# Saccharopepsin (PEP4) in Saccharomyces cerevisiae

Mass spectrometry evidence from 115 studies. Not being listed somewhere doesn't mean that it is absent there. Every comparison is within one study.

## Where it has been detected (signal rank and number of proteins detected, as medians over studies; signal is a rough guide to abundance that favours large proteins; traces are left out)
* meiotic cells: rank 60 of 2600 (1 study)
* colonies: rank 92 of 2500 (1 study)
* cultured cells: rank 310 of 2800 (96 studies, middle half 190 to 450)

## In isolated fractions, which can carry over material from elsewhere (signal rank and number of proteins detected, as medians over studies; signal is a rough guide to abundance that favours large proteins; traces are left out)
* cultured cells, vacuoles: rank 7 of 1600 (4 studies, 2 to 12)
* cultured cells, 6,000 g pellet: rank 160 of 4000 (1 study)
* cultured cells, 12,000 g pellet: rank 180 of 3600 (1 study)
* cultured cells, vacuolar membrane: rank 170 of 2600 (1 study)
* cultured cells, 1,000 g pellet: rank 280 of 3900 (1 study)
* cultured cells, 24,000 g pellet: rank 260 of 3400 (1 study)
* cultured cells, 3,000 g pellet: rank 300 of 3900 (1 study)
* cultured cells, ER membranes, Rtn1 immunoisolation: rank 210 of 1600 (1 study)
* cultured cells, insoluble fraction: rank 330 of 3000 (2 studies, 230 to 430)
* cultured cells, soluble fraction: rank 360 of 2700 (2 studies, 190 to 540)
* cultured cells, nucleus: rank 420 of 3400 (2 studies, 400 to 440)
* cultured cells, mitochondria: rank 480 of 2900 (4 studies, 230 to 610)
* cultured cells, 78,000 g pellet: rank 490 of 2800 (1 study)
* cultured cells, cytosol: rank 670 of 2600 (1 study)

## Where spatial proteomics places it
* vacuole: yeast cells

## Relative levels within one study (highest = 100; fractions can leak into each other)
* fractions of cultured cells: ER membranes, Rtn1 immunoisolation 100, crude membranes 9, whole 9, carbonate-washed membranes 7
* fractions of cultured cells: 100 kDa filter retentate 100, 50 kDa filter retentate 68, 30 kDa filter retentate 25
* fractions of cultured cells: 6,000 g pellet 100, 12,000 g pellet 72, 3,000 g pellet 65, 1,000 g pellet 64, down to cytosol 13

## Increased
* tunicamycin (4 h) vs untreated — wild-type Saccharomyces cerevisiae cells grown in SCD medium — 2.9× (n=4)
* tunicamycin (4 h) vs untreated, in rpn4 deletion cells — wild-type Saccharomyces cerevisiae cells grown in SCD medium — 2.2× (n=4)
* NatB catalytic subunit (naa20) knockout vs wild type, both in synthetic complete medium at 30 °C — BY4741 yeast cells — 1.8× (n=4)
* NatA knockout vs wild type, both grown on glycerol — BY4741 yeast cells — 1.8× (n=3)
* heat stress 37 °C for 30 min vs 25 °C, both with bortezomib — Saccharomyces cerevisiae cells in culture, treated with bortezomib — 1.6× (n=3)
* replicatively aged vs young cells, both in normal 2% dextrose — whole-cell extracts of Saccharomyces cerevisiae cells sorted by replicative age — 8.8× (n=3)
* ups1Δ vs wild type — Saccharomyces cerevisiae cells grown in synthetic complete glucose medium — 2.3× (n=4)
* 37 °C for 60 min vs 25 °C, wild type — Saccharomyces cerevisiae cells — 2.3× (n=2)
* 10 mM 3-AT (15 min) vs untreated, monosome fraction — sucrose gradient fractions of formaldehyde-crosslinked cytoplasmic extracts from Saccharomyces cerevisiae BY4741 cells — 1.8× (n=4)
* 10 h vs 0 h in sporulation medium — diploid SK1 budding yeast cells — 1.8× (n=3)
* 8 mM DTT (2 h) vs untreated — whole-cell homogenate of Saccharomyces cerevisiae (strain SSY122) cells grown in SCD medium — 2.8× (n=3)
* 2 ug/ml tunicamycin (3 h) vs untreated — whole-cell homogenate of Saccharomyces cerevisiae (strain SSY122) cells grown in SCD medium — 2.5× (n=3)
* ethanol vs glucose as carbon source, wild type — Saccharomyces cerevisiae cells — 3.8× (n=4)
* prior heat shock vs no heat shock, 20 h glucose starvation — haploid Saccharomyces cerevisiae cells grown in SCD medium — 1.8× (n=4)

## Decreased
* two-compartment scale-down system with glucose gradients vs single well-mixed chemostat — glucose-limited chemostat cultures of Saccharomyces cerevisiae CEN.PK113-7D — 1.7× (n=18)
* Zeocin vs untreated, in wild-type cells — chromatin fraction of alpha-factor G1-arrested Saccharomyces cerevisiae cells — 1.5× (n=3)
* Hsf1 depletion with Msn2/Msn4 deletion vs wild type, at 37 °C for 60 min — Saccharomyces cerevisiae cells — 2.1× (n=3)
* Hsf1 depletion with Msn2/Msn4 deletion vs control strain, at 37 °C for 30 min — Saccharomyces cerevisiae anchor-away strain cells — 1.6× (n=3)
* 2 h recovery vs YPE growth, wild type — Saccharomyces cerevisiae cells — 2× (n=3)
* 37 °C vs 23 °C in wild type — mitochondria isolated from Saccharomyces cerevisiae YPH499 cells — 2.3× (n=4)

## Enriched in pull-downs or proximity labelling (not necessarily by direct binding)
* His-Hsc82 pull-down vs untagged strain pull-down — cobalt-affinity pull-downs from UV-irradiated Saccharomyces cerevisiae W303 cells — 7.8× (n=3)
* ALFA-tagged Lcb1 lacking transmembrane helix 1 pull-down vs untagged control pull-down — anti-ALFA pull-downs from Saccharomyces cerevisiae cells — 2.9× (n=3)
* DestniID-Odc1 proximity labeling vs empty-vector control — streptavidin pull-downs of desthiobiotin-labeled proteins from Saccharomyces cerevisiae cells — quantified only in DestniID-Odc1 (n=3)

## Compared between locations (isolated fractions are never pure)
* Elo3-isolated ER membranes vs whole cell lysate — Saccharomyces cerevisiae cells expressing Elo3 bait grown in SCD complete medium — 1.4× lower (n=3)